## Proteins in small extracellular vesicles enriched from human mid-pregnancy amniotic fluid (rows 1–192 of 1920)

Amniotic fluid was collected by routine mid-pregnancy amniocentesis from pregnancies with severe antenatal hydronephrosis, a widening of the fetal renal pelvis, and from normal pregnancies. Small extracellular vesicles were enriched from the cell-free supernatant by size-exclusion chromatography combined with ultracentrifugation and analysed by label-free mass spectrometry. Amniotic fluid is made largely of fetal urine and lung fluid, with contributions from the fetal gut, membranes and maternal plasma, so vesicles and proteins from all of these sources can appear.

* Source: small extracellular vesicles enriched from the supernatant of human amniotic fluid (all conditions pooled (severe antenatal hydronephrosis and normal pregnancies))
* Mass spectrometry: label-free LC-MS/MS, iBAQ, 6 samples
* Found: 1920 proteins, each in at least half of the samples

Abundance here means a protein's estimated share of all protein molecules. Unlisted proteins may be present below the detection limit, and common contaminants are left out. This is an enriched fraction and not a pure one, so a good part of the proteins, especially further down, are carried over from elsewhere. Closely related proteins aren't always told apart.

1. ALB Albumin; 5.2%, annotated in: secreted
2. APOA1 Apolipoprotein A-I; 4.4%, annotated in: secreted
3. APOA2 Apolipoprotein A-II; 2.7%, annotated in: secreted
4. ANXA1 Annexin A1; 2.5%, annotated in: nucleus and cytoplasm
5. GPRC5A Retinoic acid-induced protein 3; 2.1%, annotated in: cell membrane and cytoplasmic vesicle membrane
6. FN1 Fibronectin; 2.1%, annotated in: secreted and extracellular space
7. ANXA2/ANXA2P2 Annexin A2; 2.1%, annotated in: secreted and extracellular space
8. SERPINA1 Alpha-1-antitrypsin; 2%, annotated in: secreted and endoplasmic reticulum
9. DMBT1 Scavenger receptor cysteine-rich domain-containing protein DMBT1; 1.9%, annotated in: secreted
10. BPIFA1 BPI fold-containing family A member 1; 1.8%, annotated in: secreted
11. S100A11 Protein S100-A11; 1.8%, annotated in: cytoplasm and nucleus
12. ANPEP Aminopeptidase N; 1.8%, annotated in: cell membrane
13. MUC5B Mucin-5B; 1.8%, annotated in: secreted
14. VTN Vitronectin; 1.6%, annotated in: secreted and extracellular space
15. CLU Clusterin; 1.3%, annotated in: secreted and cytoplasm
16. CD59 CD59 glycoprotein; 1.2%, annotated in: cell membrane and secreted
17. MUC1 Mucin-1; 1.1%, annotated in: apical cell membrane and secreted
18. H4C1 Histone H4; 1.1%, annotated in: nucleus and chromosome
19. SCGB3A1 Secretoglobin family 3A member 1; 1.1%, annotated in: secreted
20. CD9 CD9 antigen; 1.1%, annotated in: cell membrane and membrane
21. LGALS3BP Galectin-3-binding protein; 1%, annotated in: secreted and extracellular space
22. MUC13 Mucin-13; 1%, annotated in: cell membrane and apical cell membrane
23. BPIFB1 BPI fold-containing family B member 1; 0.94%, annotated in: secreted
24. SDCBP Syntenin-1; 0.92%, annotated in: cell junction and focal adhesion
25. MUC5AC Mucin-5AC; 0.88%, annotated in: secreted
26. TSPAN1 Tetraspanin-1; 0.84%, annotated in: cell membrane and lysosome
27. APOC1 Apolipoprotein C-I; 0.83%, annotated in: secreted
28. FCGBP IgGFc-binding protein; 0.78%, annotated in: secreted
29. SI Sucrase-isomaltase, intestinal; 0.67%, annotated in: apical cell membrane
30. IGHG1 Immunoglobulin gamma-1 heavy chain; 0.66%, annotated in: secreted and cell membrane
31. IGHG2 Immunoglobulin heavy constant gamma 2; 0.65%, annotated in: secreted and cell membrane
32. AGT Angiotensinogen; 0.59%, annotated in: secreted
33. S100A6 Protein S100-A6; 0.57%, annotated in: nucleus and cytoplasm
34. IGKC Immunoglobulin kappa constant; 0.56%, annotated in: secreted and cell membrane
35. TFF3 Trefoil factor 3; 0.53%, annotated in: secreted and extracellular space
36. MEP1A Meprin A subunit alpha; 0.53%, annotated in: membrane
37. PAEP Glycodelin; 0.51%, annotated in: secreted
38. LUM Lumican; 0.5%, annotated in: secreted and extracellular space
39. GSTP1 Glutathione S-transferase P; 0.49%, annotated in: cytoplasm and mitochondrion
40. DEFA3/DEFA1 Neutrophil defensin 3; 0.43%, annotated in: secreted
41. GPRC5C G-protein coupled receptor family C group 5 member C; 0.42%, annotated in: cell membrane and cytoplasmic vesicle membrane
42. EZR Ezrin; 0.41%, annotated in: apical cell membrane and cell projection
43. LGALS3 Galectin-3; 0.39%, annotated in: cytoplasm and nucleus
44. TMSB4X Thymosin beta-4; 0.38%, annotated in: cytoplasm and cytoskeleton
45. PPIA Peptidyl-prolyl cis-trans isomerase A; 0.36%, annotated in: cytoplasm and secreted
46. S100A10 Protein S100-A10; 0.36%
47. YWHAZ 14-3-3 protein zeta/delta; 0.36%, annotated in: cytoplasm and melanosome
48. DPP4 Dipeptidyl peptidase 4; 0.35%, annotated in: secreted and cell membrane
49. IST1 IST1 homolog; 0.35%, annotated in: cytoplasmic vesicle and cytoplasm
50. APOD Apolipoprotein D; 0.34%, annotated in: secreted
51. SCGB3A2 Secretoglobin family 3A member 2; 0.34%, annotated in: secreted
52. CD63 CD63 antigen; 0.34%, annotated in: cell membrane and lysosome
53. SERPINE2 Glia-derived nexin; 0.33%, annotated in: secreted and extracellular space
54. ANXA4 Annexin A4; 0.32%, annotated in: zymogen granule membrane
55. HBG2 Hemoglobin subunit gamma-2; 0.32%
56. PRG2 Bone marrow proteoglycan; 0.31%, annotated in: secreted and cytoplasmic vesicle
57. EPS8L2 Epidermal growth factor receptor kinase substrate 8-like protein 2; 0.31%, annotated in: cytoplasm and cell projection
58. TF Serotransferrin; 0.31%, annotated in: secreted
59. TGFBI Transforming growth factor-beta-induced protein ig-h3; 0.3%, annotated in: secreted and extracellular space
60. S100A4 Protein S100-A4; 0.3%, annotated in: secreted and nucleus
61. CSTB Cystatin-B; 0.29%, annotated in: cytoplasm and nucleus
62. STOM Stomatin; 0.28%, annotated in: cell membrane and cytoplasm
63. IGHA1 Immunoglobulin heavy constant alpha 1; 0.28%, annotated in: secreted and cell membrane
64. MFGE8 Lactadherin; 0.28%, annotated in: membrane and secreted
65. PDCD6IP Programmed cell death 6-interacting protein; 0.26%, annotated in: cytoplasm and cytosol
66. GAPDH Glyceraldehyde-3-phosphate dehydrogenase; 0.26%, annotated in: cytoplasm and cytosol
67. HAPLN1 Hyaluronan and proteoglycan link protein 1; 0.25%, annotated in: secreted and extracellular space
68. GGT1/GGT3P/GGT2P Glutathione hydrolase 1 proenzyme; 0.25%, annotated in: cell membrane
69. GPRC5B G-protein coupled receptor family C group 5 member B; 0.25%, annotated in: cell membrane and cytoplasmic vesicle membrane
70. SFTPB Pulmonary surfactant-associated protein B; 0.24%, annotated in: secreted and extracellular space
71. ANXA5 Annexin A5; 0.24%
72. ANXA11 Annexin A11; 0.23%, annotated in: cytoplasm and melanosome
73. GP2 Pancreatic secretory granule membrane major glycoprotein GP2; 0.23%, annotated in: zymogen granule membrane and secreted
74. PROM1 Prominin-1; 0.23%, annotated in: apical cell membrane and cell projection
75. AMBP Protein AMBP; 0.23%, annotated in: secreted and endoplasmic reticulum
76. CLIC1 Chloride intracellular channel protein 1; 0.23%, annotated in: nucleus and cytoplasm
77. CALM3/CALM2/CALM1 Calmodulin-3; 0.22%, annotated in: cytoplasm and cytoskeleton
78. DCN Decorin; 0.22%, annotated in: secreted and extracellular space
79. GNG12 Guanine nucleotide-binding protein G(I)/G(S)/G(O) subunit gamma-12; 0.21%, annotated in: cell membrane
80. SLC44A4 Choline transporter-like protein 4; 0.21%, annotated in: membrane and apical cell membrane
81. TTR Transthyretin; 0.21%, annotated in: secreted and cytoplasm
82. PGK1 Phosphoglycerate kinase 1; 0.21%, annotated in: cytoplasm and cytosol
83. PFN1 Profilin-1; 0.21%, annotated in: cytoplasm and cytoskeleton
84. SFTPA1/SFTPA2 Pulmonary surfactant-associated protein A1; 0.2%, annotated in: secreted and extracellular space
85. CD36 Platelet glycoprotein 4; 0.2%, annotated in: cell membrane and membrane raft
86. SLC2A1 Solute carrier family 2, facilitated glucose transporter member 1; 0.2%, annotated in: cell membrane and melanosome
87. H2AC14/H2AC12/H2AJ/… Histone H2A type 1-J; 0.2%, annotated in: nucleus and chromosome
88. COL15A1 Collagen alpha-1(XV) chain; 0.2%, annotated in: secreted and extracellular space
89. ITIH1 Inter-alpha-trypsin inhibitor heavy chain H1; 0.19%, annotated in: secreted
90. C3 Complement C3; 0.19%, annotated in: secreted and cell surface
91. XPNPEP2 Xaa-Pro aminopeptidase 2; 0.19%, annotated in: cell membrane
92. MIF Macrophage migration inhibitory factor; 0.19%, annotated in: secreted and cytoplasm
93. APOE Apolipoprotein E; 0.19%, annotated in: secreted and extracellular space
94. CPA1 Carboxypeptidase A1; 0.19%, annotated in: secreted
95. MME Neprilysin; 0.18%, annotated in: cell membrane
96. IGFBP3 Insulin-like growth factor-binding protein 3; 0.18%, annotated in: secreted and nucleus
97. PDCD6 Programmed cell death protein 6; 0.18%, annotated in: endoplasmic reticulum and cytoplasmic vesicle
98. CDC42 Cell division control protein 42 homolog; 0.18%, annotated in: cell membrane and cytoplasm
99. IGHG3 Immunoglobulin heavy constant gamma 3; 0.18%, annotated in: secreted and cell membrane
100. APOA4 Apolipoprotein A-IV; 0.17%, annotated in: secreted
101. S100A16 Protein S100-A16; 0.17%, annotated in: nucleus and nucleolus
102. SERPINF1 Pigment epithelium-derived factor; 0.17%, annotated in: secreted and melanosome
103. PLG Plasminogen; 0.17%, annotated in: secreted
104. CD55 Complement decay-accelerating factor; 0.17%, annotated in: cell membrane and secreted
105. CD81 CD81 antigen; 0.17%, annotated in: cell membrane and basolateral cell membrane
106. TMPRSS11B Transmembrane protease serine 11B; 0.17%, annotated in: cell membrane
107. RAC1/RAC3 Ras-related C3 botulinum toxin substrate 1; 0.17%, annotated in: cell membrane and melanosome
108. FGB Fibrinogen beta chain; 0.17%, annotated in: secreted
109. YWHAE 14-3-3 protein epsilon; 0.17%, annotated in: nucleus and cytoplasm
110. SERPINA3 Alpha-1-antichymotrypsin; 0.16%, annotated in: secreted
111. ENO1 Alpha-enolase; 0.16%, annotated in: cytoplasm and cell membrane
112. UPK3BL2/UPK3BL1 Uroplakin-3b-like protein 2; 0.16%, annotated in: membrane
113. UPK1B Uroplakin-1b; 0.16%, annotated in: membrane
114. BASP1 Brain acid soluble protein 1; 0.15%, annotated in: cell membrane and cell projection
115. CHMP5 Charged multivesicular body protein 5; 0.15%, annotated in: cytoplasm and cytosol
116. CP Ceruloplasmin; 0.15%, annotated in: secreted
117. TM4SF20 Transmembrane 4 L6 family member 20; 0.15%, annotated in: membrane and endoplasmic reticulum
118. S100A14 Protein S100-A14; 0.15%, annotated in: cytoplasm
119. CIB1 Calcium and integrin-binding protein 1; 0.15%, annotated in: membrane and cell membrane
120. PKM Pyruvate kinase PKM; 0.15%, annotated in: cytoplasm and nucleus
121. S100A9 Protein S100-A9; 0.15%, annotated in: secreted and cytoplasm
122. FGG Fibrinogen gamma chain; 0.14%, annotated in: secreted
123. SERPING1 Plasma protease C1 inhibitor; 0.14%, annotated in: secreted
124. OLFM4 Olfactomedin-4; 0.14%, annotated in: secreted and extracellular space
125. LY6G6C Lymphocyte antigen 6 complex locus protein G6c; 0.14%, annotated in: cell membrane
126. PLTP Phospholipid transfer protein; 0.14%, annotated in: secreted and nucleus
127. TSG101 Tumor susceptibility gene 101 protein; 0.14%, annotated in: cytoplasm and early endosome membrane
128. B2M Beta-2-microglobulin; 0.14%, annotated in: secreted and cell surface
129. NT5E 5'-nucleotidase; 0.13%, annotated in: cell membrane
130. SLC6A19 Sodium-dependent neutral amino acid transporter B(0)AT1; 0.13%, annotated in: cell membrane and apical cell membrane
131. C9 Complement component C9; 0.13%, annotated in: secreted and target cell membrane
132. NHERF1 Na(+)/H(+) exchange regulatory cofactor NHE-RF1; 0.13%, annotated in: cytoplasm and apical cell membrane
133. LDHA L-lactate dehydrogenase A chain; 0.12%, annotated in: cytoplasm
134. GLIPR2 Golgi-associated plant pathogenesis-related protein 1; 0.12%, annotated in: Golgi
135. ARRDC1 Arrestin domain-containing protein 1; 0.12%, annotated in: cell membrane
136. GNG5 Guanine nucleotide-binding protein G(I)/G(S)/G(O) subunit gamma-5; 0.12%, annotated in: cell membrane
137. IGLC3/IGLC2/IGLC6 Immunoglobulin lambda constant 3; 0.12%, annotated in: secreted and cell membrane
138. ACE2 Angiotensin-converting enzyme 2; 0.12%, annotated in: secreted and cell membrane
139. VPS28 Vacuolar protein sorting-associated protein 28 homolog; 0.12%, annotated in: cell membrane and late endosome membrane
140. SAA4 Serum amyloid A-4 protein; 0.12%, annotated in: secreted
141. SLC2A3/SLC2A14 Solute carrier family 2, facilitated glucose transporter member 3; 0.12%, annotated in: cell membrane and perikaryon
142. HBG1 Hemoglobin subunit gamma-1; 0.11%
143. ANXA13 Annexin A13; 0.11%, annotated in: apical cell membrane and cell membrane
144. SDCBP2 Syntenin-2; 0.11%, annotated in: cytoplasm and nucleus
145. AHSG Alpha-2-HS-glycoprotein; 0.11%, annotated in: secreted
146. TMBIM1 Protein lifeguard 3; 0.11%, annotated in: membrane and lysosome
147. CHMP2A Charged multivesicular body protein 2a; 0.11%, annotated in: late endosome membrane and nucleus
148. CPM Carboxypeptidase M; 0.11%, annotated in: cell membrane
149. ARF1/ARF3 ADP-ribosylation factor 1; 0.11%, annotated in: Golgi and synapse
150. MAL2 Protein MAL2; 0.11%, annotated in: cell membrane and apical cell membrane
151. GNB1 Guanine nucleotide-binding protein G(I)/G(S)/G(T) subunit beta-1; 0.11%
152. CFL1 Cofilin-1; 0.11%, annotated in: nucleus and cytoplasm
153. MUC7 Mucin-7; 0.11%, annotated in: secreted
154. QSOX1 Sulfhydryl oxidase 1; 0.11%, annotated in: Golgi and secreted
155. ALDH3B1 Aldehyde dehydrogenase family 3 member B1; 0.11%, annotated in: cell membrane
156. BROX BRO1 domain-containing protein BROX; 0.1%, annotated in: nucleus
157. CDHR5 Cadherin-related family member 5; 0.1%, annotated in: apical cell membrane and cell projection
158. SLC44A2 Choline transporter-like protein 2; 0.1%, annotated in: cell membrane and mitochondrion
159. MSLN Mesothelin; 0.1%, annotated in: cell membrane and Golgi
160. VCAN Versican core protein; 0.1%, annotated in: secreted and extracellular space
161. FOLR1 Folate receptor alpha; 0.1%, annotated in: cell membrane and apical cell membrane
162. IGFBP1 Insulin-like growth factor-binding protein 1; 0.1%, annotated in: secreted
163. GNA11 Guanine nucleotide-binding protein subunit alpha-11; 0.099%, annotated in: cell membrane and cytoplasm
164. MYL6 Myosin light polypeptide 6; 0.098%
165. BST1 ADP-ribosyl cyclase/cyclic ADP-ribose hydrolase 2; 0.098%, annotated in: cell membrane
166. MUC16 Mucin-16; 0.098%, annotated in: cell membrane and secreted
167. TXN Thioredoxin; 0.097%, annotated in: nucleus and cytoplasm
168. F2 Prothrombin; 0.097%, annotated in: secreted and extracellular space
169. MSN Moesin; 0.097%, annotated in: cell membrane and cytoplasm
170. ARF6 ADP-ribosylation factor 6; 0.095%, annotated in: cytoplasm and cytosol
171. ANXA3 Annexin A3; 0.095%
172. MAN1A1 Mannosyl-oligosaccharide 1,2-alpha-mannosidase IA; 0.095%, annotated in: Golgi
173. SMIM24 Small integral membrane protein 24; 0.094%, annotated in: membrane
174. CLRN3 Clarin-3; 0.093%, annotated in: membrane
175. TPI1 Triosephosphate isomerase; 0.092%, annotated in: cytoplasm
176. MUC2 Mucin-2; 0.091%, annotated in: secreted
177. HSPG2 Basement membrane-specific heparan sulfate proteoglycan core protein; 0.091%, annotated in: secreted and extracellular space
178. CAPS Calcyphosin; 0.09%, annotated in: cytoplasm
179. SERPINC1 Antithrombin-III; 0.087%, annotated in: secreted and extracellular space
180. FAM151A Protein FAM151A; 0.087%, annotated in: membrane
181. ITIH2 Inter-alpha-trypsin inhibitor heavy chain H2; 0.087%, annotated in: secreted
182. ISLR Immunoglobulin superfamily containing leucine-rich repeat protein; 0.086%, annotated in: secreted
183. EHD1 EH domain-containing protein 1; 0.086%, annotated in: recycling endosome membrane and early endosome membrane
184. GPM6A Neuronal membrane glycoprotein M6-a; 0.085%, annotated in: cell membrane and cell projection
185. LAMC1 Laminin subunit gamma-1; 0.084%, annotated in: secreted and extracellular space
186. RAB7A Ras-related protein Rab-7a; 0.084%, annotated in: cytoplasmic vesicle and phagosome membrane
187. MUC21 Mucin-21; 0.084%, annotated in: cell membrane
188. CEL Bile salt-activated lipase; 0.084%, annotated in: secreted
189. PRL Prolactin; 0.084%, annotated in: secreted
190. GNAI2 Guanine nucleotide-binding protein G(i) subunit alpha-2; 0.083%, annotated in: cytoplasm and cytoskeleton
191. CLIC3 Chloride intracellular channel protein 3; 0.082%, annotated in: nucleus and membrane
192. HSPB1 Heat shock protein beta-1; 0.082%, annotated in: cytoplasm and nucleus

Albumin and apolipoproteins A-I and A-II lead the list, showing that soluble fluid proteins and lipoprotein particles co-purify with the vesicles, while the vesicle markers CD9, syntenin-1 and the ESCRT-associated IST1 are also prominent. Airway secretory proteins such as BPIFA1, SCGB3A1 and mucin-5B point to fetal lung fluid, and brush-border enzymes such as sucrase-isomaltase, meprin A, aminopeptidase N and DPP4 point to fetal gut and kidney epithelium.